Title: MRM3 (Mitochondrial rRNA methyltransferase 3) in Sus scrofa

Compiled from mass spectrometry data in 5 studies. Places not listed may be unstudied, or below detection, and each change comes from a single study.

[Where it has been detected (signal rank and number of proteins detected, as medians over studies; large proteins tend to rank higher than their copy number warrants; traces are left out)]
• left ventricle: #3100 of 5000 (1 study)
• anterior pituitary cells: #3500 of 6400 (1 study)
• right ventricle: #3100 of 5000 (1 study)
• pancreas: #3700 of 6900 (1 study)
• liver: #3500 of 5600 (1 study)
• left atrium: #3600 of 5200 (1 study)
• pancreatic ductal organoids: #5000 of 8300 (1 study)